Title: Exoproteome of Prochlorococcus sp. MIT9313 under low versus higher light at 22 °C

Prochlorococcus sp. MIT9313, a low-light-adapted marine cyanobacterium, was grown in Pro99 medium at 22 °C. One set of cultures received 4 µmol photons m⁻² s⁻¹ and the other 15 µmol photons m⁻² s⁻¹. Proteins released into the cell-free culture supernatant were precipitated and compared between the two light levels. The study used such exoproteomes to follow production of the pilin PilA1, which keeps the cells in suspension.

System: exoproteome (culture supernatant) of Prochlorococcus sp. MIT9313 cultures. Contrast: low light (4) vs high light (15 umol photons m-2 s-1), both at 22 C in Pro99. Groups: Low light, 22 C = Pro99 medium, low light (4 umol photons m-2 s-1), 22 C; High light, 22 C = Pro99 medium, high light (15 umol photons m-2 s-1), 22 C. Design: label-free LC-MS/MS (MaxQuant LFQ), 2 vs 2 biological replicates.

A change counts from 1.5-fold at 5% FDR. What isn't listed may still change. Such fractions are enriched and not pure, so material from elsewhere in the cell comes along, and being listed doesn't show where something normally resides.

Of 26 proteins tested, none was higher and 1 lower in “Low light, 22 C” than in “High light, 22 C”.

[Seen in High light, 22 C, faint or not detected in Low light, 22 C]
symbol	name	replicates_detected
pepN	Probable aminopeptidase N	2/2

Within this range, light intensity had little effect on the secreted protein repertoire. Aminopeptidase N was detected only in the cultures under the higher light. With few proteins compared, small shifts may have been missed.